# Q8SD52 – PHIKZ110, Pseudomonas phage phiKZ

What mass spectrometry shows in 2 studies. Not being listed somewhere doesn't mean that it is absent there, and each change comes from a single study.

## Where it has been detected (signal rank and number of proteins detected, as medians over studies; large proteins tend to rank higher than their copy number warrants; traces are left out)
cultured cells (Pseudomonas aeruginosa with Pseudomonas phage phiKZ)  rank 970 of 3000 (2 studies, 560 to 1400)

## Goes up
phiKZ infection (5 min) vs uninfected, without Juk — Pseudomonas aeruginosa cells grown in culture — 7.8x (n=3)

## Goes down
Juk-expressing vs Juk-lacking cells, both infected with phiKZ for 5 min — Pseudomonas aeruginosa cells grown in culture — 3.5x (n=3)